**Rattus norvegicus Rps4x-ps13, Small ribosomal subunit protein eS4 [D3ZX01]**

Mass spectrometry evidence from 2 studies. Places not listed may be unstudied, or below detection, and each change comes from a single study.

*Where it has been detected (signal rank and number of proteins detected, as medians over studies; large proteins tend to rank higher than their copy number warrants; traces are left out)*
  testis — rank 850 of 4400 (2 studies, 250 to 1500)

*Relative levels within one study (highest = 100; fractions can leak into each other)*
  testis 100, kidney 4, lung 2

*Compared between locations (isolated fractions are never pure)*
  Rattus norvegicus | testis vs kidney | 28-fold higher (n=4)